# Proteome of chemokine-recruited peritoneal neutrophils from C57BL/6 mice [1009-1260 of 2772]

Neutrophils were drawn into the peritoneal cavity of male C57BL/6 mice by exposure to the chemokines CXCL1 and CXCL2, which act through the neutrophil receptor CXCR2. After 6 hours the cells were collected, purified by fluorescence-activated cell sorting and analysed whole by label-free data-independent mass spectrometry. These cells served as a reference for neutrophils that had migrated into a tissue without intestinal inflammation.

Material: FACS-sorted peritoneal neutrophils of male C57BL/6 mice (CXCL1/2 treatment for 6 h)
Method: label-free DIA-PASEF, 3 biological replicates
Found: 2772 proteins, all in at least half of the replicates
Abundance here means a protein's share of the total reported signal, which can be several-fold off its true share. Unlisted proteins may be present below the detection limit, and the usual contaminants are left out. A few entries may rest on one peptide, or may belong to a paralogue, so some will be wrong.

1009. Acp1 Low molecular weight phosphotyrosine protein phosphatase [180 ppm]
1010. Gripap1 GRIP1-associated protein 1 [180 ppm]
1011. Grhpr Glyoxylate reductase/hydroxypyruvate reductase [180 ppm]
1012. Lrrc36 Leucine-rich repeat-containing protein 36 [180 ppm]
1013. Btk Tyrosine-protein kinase BTK [180 ppm]
1014. Copg1 Coatomer subunit gamma-1 [180 ppm]
1015. Ppp1cb Serine/threonine-protein phosphatase PP1-beta catalytic subunit [180 ppm]
1016. Galnt7 N-acetylgalactosaminyltransferase 7 [180 ppm]
1017. G3bp1 Ras GTPase-activating protein-binding protein 1 [180 ppm]
1018. Usp9x Ubiquitin carboxyl-terminal hydrolase 9X [180 ppm]
1019. Psat1 Phosphoserine aminotransferase [180 ppm]
1020. Ptpre Receptor-type tyrosine-protein phosphatase epsilon [180 ppm]
1021. Dlat Dihydrolipoyllysine-residue acetyltransferase component of pyruvate dehydrogenase complex, mitochondrial [180 ppm]
1022. Hook3 Protein Hook homolog 3 [180 ppm]
1023. Hsd17b4 Peroxisomal multifunctional enzyme type 2 [180 ppm]
1024. Cd63 CD63 antigen [180 ppm]
1025. Vps26a Vacuolar protein sorting-associated protein 26A [180 ppm]
1026. Acin1 Apoptotic chromatin condensation inducer in the nucleus [180 ppm]
1027. Dnajc9 DnaJ homolog subfamily C member 9 [180 ppm]
1028. Slc35e1 Solute carrier family 35 member E1 [180 ppm]
1029. Eif3l Eukaryotic translation initiation factor 3 subunit L [180 ppm]
1030. Ppa1 Inorganic pyrophosphatase [180 ppm]
1031. Nudt4 Diphosphoinositol polyphosphate phosphohydrolase 2 [180 ppm]
1032. Rps2 Small ribosomal subunit protein uS5 [180 ppm]
1033. Tufm Elongation factor Tu, mitochondrial [180 ppm]
1034. Tm9sf3 Transmembrane 9 superfamily member 3 [180 ppm]
1035. Sdha Succinate dehydrogenase [ubiquinone] flavoprotein subunit, mitochondrial [180 ppm]
1036. Txndc5 Thioredoxin domain-containing protein 5 [180 ppm]
1037. Anxa4 Annexin A4 [180 ppm]
1038. Hmgn5 High mobility group nucleosome-binding domain-containing protein 5 [180 ppm]
1039. Pcyox1 Prenylcysteine oxidase 1 [180 ppm]
1040. Ca1 Carbonic anhydrase 1 [180 ppm]
1041. Cnbp CCHC-type zinc finger nucleic acid binding protein [180 ppm]
1042. Hsd17b10 3-hydroxyacyl-CoA dehydrogenase type-2 [180 ppm]
1043. Thrap3 Thyroid hormone receptor-associated protein 3 [180 ppm]
1044. Lrp1 Prolow-density lipoprotein receptor-related protein 1 [180 ppm]
1045. Mcm5 DNA replication licensing factor MCM5 [180 ppm]
1046. Sltm SAFB-like transcription modulator [180 ppm]
1047. Syap1 Synapse-associated protein 1 [180 ppm]
1048. Kmt2d Histone-lysine N-methyltransferase 2D [180 ppm]
1049. Iars1 Isoleucine--tRNA ligase, cytoplasmic [180 ppm, detected in 2 of 3]
1050. Dctn2 Dynactin subunit 2 [180 ppm]
1051. Strn Striatin [180 ppm]
1052. Ppm1a Protein phosphatase 1A [180 ppm]
1053. Rbm25 RNA-binding protein 25 [180 ppm]
1054. Sec24c SEC24 homolog C, COPII coat complex component [180 ppm]
1055. Cbl E3 ubiquitin-protein ligase CBL [180 ppm]
1056. Vps35l VPS35 endosomal protein-sorting factor-like [180 ppm]
1057. Phb1 Prohibitin 1 [180 ppm]
1058. Flii Protein flightless-1 homolog [180 ppm]
1059. Ankrd44 Serine/threonine-protein phosphatase 6 regulatory ankyrin repeat subunit B [170 ppm]
1060. Eif4a3 Eukaryotic initiation factor 4A-III [170 ppm]
1061. Eif5b Eukaryotic translation initiation factor 5B [170 ppm]
1062. Wars1 Tryptophan--tRNA ligase, cytoplasmic [170 ppm]
1063. Psmd3 26S proteasome non-ATPase regulatory subunit 3 [170 ppm]
1064. Acot7 Cytosolic acyl coenzyme A thioester hydrolase [170 ppm]
1065. Twf1 Twinfilin-1 [170 ppm]
1066. Smap1 Stromal membrane-associated protein 1 [170 ppm]
1067. Safb Scaffold attachment factor B1 [170 ppm]
1068. Krt8 Keratin, type II cytoskeletal 8 [170 ppm]
1069. Pfkl ATP-dependent 6-phosphofructokinase, liver type [170 ppm]
1070. Bola2 BolA-like protein 2 [170 ppm]
1071. Mbnl2 Muscleblind-like protein 2 [170 ppm]
1072. Serpinb6 Serpin B6 [170 ppm]
1073. H6pd GDH/6PGL endoplasmic bifunctional protein [170 ppm]
1074. Nt5c3a Cytosolic 5'-nucleotidase 3A [170 ppm]
1075. Nars1 Asparagine--tRNA ligase, cytoplasmic [170 ppm]
1076. Fis1 Mitochondrial fission 1 protein [170 ppm]
1077. Uqcrq Cytochrome b-c1 complex subunit 8 [170 ppm]
1078. Hmgcl Hydroxymethylglutaryl-CoA lyase, mitochondrial [170 ppm]
1079. Psmb8 Proteasome subunit beta type-8 [170 ppm]
1080. Smarcc1 SWI/SNF complex subunit SMARCC1 [170 ppm]
1081. Tst Thiosulfate sulfurtransferase [170 ppm]
1082. Hcfc1 Host cell factor 1 [170 ppm]
1083. Got1 Aspartate aminotransferase, cytoplasmic [170 ppm]
1084. Rab1a Ras-related protein Rab-1A [170 ppm]
1085. Mark2 Serine/threonine-protein kinase MARK2 [170 ppm]
1086. Lypla1 Acyl-protein thioesterase 1 [170 ppm]
1087. Ogdh 2-oxoglutarate dehydrogenase complex component E1 [170 ppm]
1088. Mki67 Proliferation marker protein Ki-67 [170 ppm]
1089. Apaf1 Apoptotic protease-activating factor 1 [170 ppm]
1090. Ints1 Integrator complex subunit 1 [170 ppm]
1091. Nasp Nuclear autoantigenic sperm protein [170 ppm]
1092. Myo1c Unconventional myosin-Ic [170 ppm]
1093. Ppm1g Protein phosphatase 1G [170 ppm]
1094. Kng1 Kininogen-1 [170 ppm]
1095. Sacm1l Phosphatidylinositol-3-phosphatase SAC1 [170 ppm]
1096. Csk Tyrosine-protein kinase CSK [170 ppm]
1097. Pdcd6 Programmed cell death protein 6 [170 ppm]
1098. Serpina3k Serine protease inhibitor A3K [170 ppm]
1099. Exoc8 Exocyst complex component 8 [170 ppm]
1100. Wdr82 WD repeat-containing protein 82 [170 ppm]
1101. Ada Adenosine deaminase [170 ppm]
1102. Golim4 Golgi integral membrane protein 4 [170 ppm]
1103. Dnaja1 DnaJ homolog subfamily A member 1 [170 ppm]
1104. Tnfaip8l2 Tumor necrosis factor alpha-induced protein 8-like protein 2 [170 ppm]
1105. Tom1 Target of Myb1 membrane trafficking protein [170 ppm]
1106. Abce1 ATP-binding cassette sub-family E member 1 [170 ppm]
1107. Stxbp3 Syntaxin-binding protein 3 [170 ppm]
1108. Acod1 Cis-aconitate decarboxylase [170 ppm]
1109. Pura Transcriptional activator protein Pur-alpha [170 ppm]
1110. Ugdh UDP-glucose 6-dehydrogenase [170 ppm]
1111. Dnajc13 DnaJ heat shock protein family (Hsp40) member C13 [170 ppm]
1112. Cgn Cingulin [160 ppm, detected in 2 of 3]
1113. Stxbp5 Syntaxin-binding protein 5 [160 ppm]
1114. Prpf40a Pre-mRNA-processing factor 40 homolog A [160 ppm]
1115. Ifi30 Gamma-interferon-inducible lysosomal thiol reductase [160 ppm]
1116. A0A097PUD0 Anti-dectin-1 15E2 light chain [160 ppm]
1117. Itgb1 Integrin beta-1 [160 ppm]
1118. Agpat2 1-acyl-sn-glycerol-3-phosphate acyltransferase beta [160 ppm]
1119. Erap1 Endoplasmic reticulum aminopeptidase 1 [160 ppm]
1120. Hnrnpdl Heterogeneous nuclear ribonucleoprotein D-like [160 ppm]
1121. Nbeal2 Neurobeachin-like protein 2 [160 ppm]
1122. Por NADPH--cytochrome P450 reductase [160 ppm]
1123. Prkar1a cAMP-dependent protein kinase type I-alpha regulatory subunit [160 ppm]
1124. Timm13 Mitochondrial import inner membrane translocase subunit Tim13 [160 ppm]
1125. Pola1 DNA polymerase alpha catalytic subunit [160 ppm]
1126. Bcap31 B-cell receptor-associated protein 31 [160 ppm]
1127. Ppp6r1 Serine/threonine-protein phosphatase 6 regulatory subunit 1 [160 ppm]
1128. Pdlim2 PDZ and LIM domain protein 2 [160 ppm]
1129. Cycs Cytochrome c, somatic [160 ppm]
1130. Cox7c Cytochrome c oxidase subunit 7C, mitochondrial [160 ppm]
1131. F13a1 Coagulation factor XIII A chain [160 ppm]
1132. Ripor2 Rho family-interacting cell polarization regulator 2 [160 ppm]
1133. Comt Catechol O-methyltransferase [160 ppm]
1134. Eps15l1 Epidermal growth factor receptor substrate 15-like 1 [160 ppm]
1135. Acadm Medium-chain specific acyl-CoA dehydrogenase, mitochondrial [160 ppm]
1136. Preb Guanine nucleotide-exchange factor SEC12 [160 ppm]
1137. Aprt Adenine phosphoribosyltransferase [160 ppm]
1138. Psmd7 26S proteasome non-ATPase regulatory subunit 7 [160 ppm]
1139. Nop56 Nucleolar protein 56 [160 ppm]
1140. Magoh/Magohb Protein mago nashi homolog [160 ppm]
1141. Ush1c Harmonin [160 ppm, detected in 2 of 3]
1142. Supt16h FACT complex subunit SPT16 [160 ppm]
1143. Immt MICOS complex subunit Mic60 [160 ppm]
1144. Trim68 E3 ubiquitin-protein ligase TRIM68 [160 ppm]
1145. Nudt5 ADP-sugar pyrophosphatase [160 ppm]
1146. Tomm22 Mitochondrial import receptor subunit TOM22 homolog [160 ppm]
1147. Ripk1 Receptor-interacting serine/threonine-protein kinase 1 [160 ppm]
1148. Gtpbp1 GTP-binding protein 1 [160 ppm]
1149. Rtcb RNA-splicing ligase RtcB homolog [160 ppm]
1150. Nop58 Nucleolar protein 58 [160 ppm]
1151. Atp2a2 Sarcoplasmic/endoplasmic reticulum calcium ATPase 2 [160 ppm]
1152. Cops2 COP9 signalosome complex subunit 2 [160 ppm]
1153. Nckap1l Nck-associated protein 1-like [160 ppm]
1154. Fpr1 fMet-Leu-Phe receptor [160 ppm]
1155. Top1 DNA topoisomerase 1 [160 ppm]
1156. Nup205 Nucleoporin 205 [160 ppm]
1157. Numb Protein numb homolog [160 ppm]
1158. Ranbp2 E3 SUMO-protein ligase RanBP2 [160 ppm]
1159. Eif3j1/Eif3j2 Eukaryotic translation initiation factor 3 subunit J-A [160 ppm]
1160. Arfip1 Arfaptin-1 [160 ppm]
1161. Mcm2 DNA replication licensing factor MCM2 [160 ppm]
1162. Cyp1a2 Cytochrome P450 1A2 [160 ppm]
1163. Ralb Ras-related protein Ral-B [160 ppm, detected in 2 of 3]
1164. Rbm28 RNA-binding protein 28 [160 ppm]
1165. Ighm Immunoglobulin heavy constant mu [160 ppm]
1166. Hdlbp Vigilin [160 ppm]
1167. Snx14 Sorting nexin-14 [160 ppm, detected in 2 of 3]
1168. Shmt2 Serine hydroxymethyltransferase, mitochondrial [160 ppm]
1169. Psma5 Proteasome subunit alpha type-5 [160 ppm]
1170. Gatd1 Glutamine amidotransferase-like class 1 domain-containing protein 1 [160 ppm]
1171. Tmx1 Thioredoxin-related transmembrane protein 1 [160 ppm]
1172. Fes Tyrosine-protein kinase Fes/Fps [160 ppm]
1173. C5ar1 C5a anaphylatoxin chemotactic receptor 1 [160 ppm]
1174. Osbp Oxysterol-binding protein 1 [160 ppm]
1175. Rab21 Ras-related protein Rab-21 [160 ppm]
1176. Mapkapk3 MAP kinase-activated protein kinase 3 [160 ppm]
1177. Farsa Phenylalanine--tRNA ligase alpha subunit [160 ppm]
1178. Casp7 Caspase-7 [160 ppm]
1179. Reep5 Receptor expression-enhancing protein [160 ppm]
1180. Usp39 Ubiquitin carboxyl-terminal hydrolase 39 [160 ppm]
1181. Lpcat2 Lysophosphatidylcholine acyltransferase 2 [160 ppm]
1182. Rps5 Small ribosomal subunit protein uS7 [160 ppm]
1183. Scly Selenocysteine lyase [150 ppm]
1184. Tpp2 Tripeptidyl-peptidase 2 [150 ppm]
1185. Nrbp1 Nuclear receptor-binding protein [150 ppm]
1186. Ahcyl2 Putative adenosylhomocysteinase 3 [150 ppm]
1187. Sugt1 Protein SGT1 homolog [150 ppm]
1188. Cstb Cystatin-B [150 ppm]
1189. Agl Glycogen debranching enzyme [150 ppm]
1190. Cct7 T-complex protein 1 subunit eta [150 ppm]
1191. Krt7 Keratin, type II cytoskeletal 7 [150 ppm, detected in 2 of 3]
1192. Pcmt1 Protein-L-isoaspartate(D-aspartate) O-methyltransferase [150 ppm]
1193. Ccar2 Cell cycle and apoptosis regulator protein 2 [150 ppm]
1194. Ifi204 Interferon-activable protein 204 [150 ppm]
1195. Ndufa4 Cytochrome c oxidase subunit NDUFA4 [150 ppm]
1196. Smu1 WD40 repeat-containing protein SMU1 [150 ppm]
1197. Uba6 Ubiquitin-like modifier-activating enzyme 6 [150 ppm]
1198. Prpsap2 Phosphoribosyl pyrophosphate synthase-associated protein 2 [150 ppm]
1199. Adk Adenosine kinase [150 ppm]
1200. Naaa N-acylethanolamine-hydrolyzing acid amidase [150 ppm]
1201. Apeh Acylamino-acid-releasing enzyme [150 ppm]
1202. Adsl Adenylosuccinate lyase [150 ppm]
1203. Rps10 Small ribosomal subunit protein eS10 [150 ppm]
1204. Ndufb6 NADH dehydrogenase [ubiquinone] 1 beta subcomplex subunit 6 [150 ppm]
1205. Aars1 Alanine--tRNA ligase, cytoplasmic [150 ppm]
1206. Ipo5 Importin-5 [150 ppm]
1207. Prkag1 5'-AMP-activated protein kinase subunit gamma-1 [150 ppm]
1208. Eif2s2 Eukaryotic translation initiation factor 2 subunit 2 [150 ppm]
1209. Rpl17 Large ribosomal subunit protein uL22 [150 ppm]
1210. Vwa5a von Willebrand factor A domain-containing protein 5A [150 ppm]
1211. Agfg1 Arf-GAP domain and FG repeat-containing protein 1 [150 ppm]
1212. Mcm3 DNA replication licensing factor MCM3 [150 ppm]
1213. Rbmx RNA-binding motif protein, X chromosome [150 ppm]
1214. Sec22b Vesicle-trafficking protein SEC22b [150 ppm]
1215. Snx5 Sorting nexin-5 [150 ppm]
1216. Lum Lumican [150 ppm]
1217. Snx9 Sorting nexin-9 [150 ppm]
1218. Eif4g2 Eukaryotic translation initiation factor 4 gamma 2 [150 ppm]
1219. Lamtor1 Ragulator complex protein LAMTOR1 [150 ppm]
1220. Dpp3 Dipeptidyl peptidase 3 [150 ppm]
1221. Lman2 Vesicular integral-membrane protein VIP36 [150 ppm]
1222. Mcm4 DNA replication licensing factor MCM4 [150 ppm]
1223. Mesd LRP chaperone MESD [150 ppm]
1224. Stk10 Serine/threonine-protein kinase 10 [150 ppm]
1225. Acox3 Peroxisomal acyl-coenzyme A oxidase 3 [150 ppm]
1226. Gclm Glutamate--cysteine ligase regulatory subunit [150 ppm]
1227. Kiaa0513 Uncharacterized protein KIAA0513 [150 ppm]
1228. Gng5 Guanine nucleotide-binding protein G(I)/G(S)/G(O) subunit gamma-5 [150 ppm]
1229. Stt3b Dolichyl-diphosphooligosaccharide--protein glycosyltransferase subunit STT3B [150 ppm]
1230. Ermp1 Endoplasmic reticulum metallopeptidase 1 [150 ppm]
1231. Svil Supervillin [150 ppm]
1232. Sec23a Protein transport protein Sec23A [150 ppm]
1233. Parp1 Poly [ADP-ribose] polymerase 1 [150 ppm]
1234. Myo18a Unconventional myosin-XVIIIa [150 ppm]
1235. Crkl Crk-like protein [150 ppm]
1236. Rab8b Ras-related protein Rab-8B [150 ppm]
1237. Stx11 Syntaxin-11 [140 ppm]
1238. Copz1 Coatomer subunit zeta-1 [140 ppm]
1239. Idh3g Isocitrate dehydrogenase [NAD] subunit gamma 1, mitochondrial [140 ppm]
1240. Stat5b Signal transducer and activator of transcription 5B [140 ppm]
1241. Ddx6 Probable ATP-dependent RNA helicase DDX6 [140 ppm]
1242. Was Actin nucleation-promoting factor WAS [140 ppm]
1243. Irak2 Interleukin-1 receptor-associated kinase-like 2 [140 ppm]
1244. Psmd5 26S proteasome non-ATPase regulatory subunit 5 [140 ppm]
1245. Wasf2 Actin-binding protein WASF2 [140 ppm]
1246. Evi2b Protein EVI2B [140 ppm]
1247. Myg1 MYG1 exonuclease [140 ppm]
1248. Srrm1 Serine/arginine repetitive matrix protein 1 [140 ppm]
1249. Aldh9a1 4-trimethylaminobutyraldehyde dehydrogenase [140 ppm]
1250. Trim28 Transcription intermediary factor 1-beta [140 ppm]
1251. Sec31a Protein transport protein Sec31A [140 ppm]
1252. Cyp19a1 Aromatase [140 ppm]
1253. Mapk13 Mitogen-activated protein kinase 13 [140 ppm]
1254. Git2 ARF GTPase-activating protein GIT2 [140 ppm]
1255. Tars1 Threonine--tRNA ligase 1, cytoplasmic [140 ppm]
1256. Cbr1 Carbonyl reductase [NADPH] 1 [140 ppm]
1257. Mbnl1 Muscleblind-like protein 1 [140 ppm]
1258. Derl1 Derlin-1 [140 ppm, detected in 2 of 3]
1259. Hmox2 Heme oxygenase 2 [140 ppm]
1260. Snrnp40 U5 small nuclear ribonucleoprotein 40 kDa protein [140 ppm]